== VIT_04s0008g03770 (Aspartate aminotransferase), Vitis vinifera [D7SUD7] ==

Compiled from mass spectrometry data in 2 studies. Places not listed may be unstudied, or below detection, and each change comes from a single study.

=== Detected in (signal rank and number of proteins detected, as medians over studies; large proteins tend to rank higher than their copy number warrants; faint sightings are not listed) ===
- berry skin [no. 520 of 1000 (1 study)]
- berry skin (Vitis vinifera with Vitis berlandieri with Vitis riparia) [no. 540 of 1000 (1 study)]
- berry skin (Vitis vinifera with Vitis labrusca) [no. 490 of 820 (1 study)]
- berry mesocarp [no. 740 of 1400 (1 study)]

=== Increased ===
- veraison vs pre-veraison — berry mesocarp of Niagara Rosada grapevine — 1.8× (n=3)
- post-veraison vs pre-veraison — berry mesocarp of Niagara Rosada grapevine — 2.4× (n=3)